# Glycine max LOC100789914 – PPM-type phosphatase domain-containing protein

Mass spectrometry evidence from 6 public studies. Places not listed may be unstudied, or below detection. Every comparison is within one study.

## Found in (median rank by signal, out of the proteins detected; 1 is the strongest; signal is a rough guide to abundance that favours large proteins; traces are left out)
- tofu	no. 230 of 1300 (1 study)
- seed	no. 450 of 3500 (1 study)
- miso (microbial community with Glycine max)	no. 340 of 1200 (1 study)
- alternative protein food	no. 760 of 4300 (1 study)
- tempeh (microbial community with Glycine max)	no. 420 of 1100 (1 study)
- radicle	no. 1200 of 3100 (1 study)
- leaf	no. 2300 of 7200 (1 study)
- root	no. 3400 of 5500 (1 study)

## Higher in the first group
- flooding (2 days) vs non-flooded, in wild type [roots including hypocotyl of 4-day-old soybean seedlings, cultivar Enrei]: 1.6× (n=3)